## TG 18:1_17:1_18:2

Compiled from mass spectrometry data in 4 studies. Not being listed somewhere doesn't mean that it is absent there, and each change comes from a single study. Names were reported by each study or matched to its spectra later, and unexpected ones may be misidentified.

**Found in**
bone (Homo sapiens)	1 study
dorsolateral prefrontal cortex (Homo sapiens)	1 study
liver (Mus musculus)	1 study
bone marrow-derived macrophages (Mus musculus)	1 study

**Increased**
LPS plus IFNγ vs untreated [bone marrow-derived macrophages from mice]: 14× (n=4)
hepatocyte-specific Fitm2 knockout vs floxed control [liver of chow-fed mice]: 1.6× (n=5)